== CHLRE_10g428750v5 (S1 motif domain-containing protein) in Chlamydomonas reinhardtii ==

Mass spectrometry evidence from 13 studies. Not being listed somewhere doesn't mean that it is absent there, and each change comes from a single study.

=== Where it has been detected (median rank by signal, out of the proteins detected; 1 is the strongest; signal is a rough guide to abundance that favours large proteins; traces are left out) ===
cultured cells — rank 890 of 2700 (12 studies, middle half 720 to 1300)

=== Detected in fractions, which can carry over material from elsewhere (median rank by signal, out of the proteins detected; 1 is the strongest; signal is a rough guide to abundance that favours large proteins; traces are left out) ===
cultured cells, membranes — rank 330 of 1800 (1 study)

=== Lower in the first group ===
high light for 24 h vs normal light, in Chlamydomonas reinhardtii cells grown photoautotrophically in TP medium (strains CC-124, CC-125 and CC-4375 IFT46::YFP): 1.6x (n=12)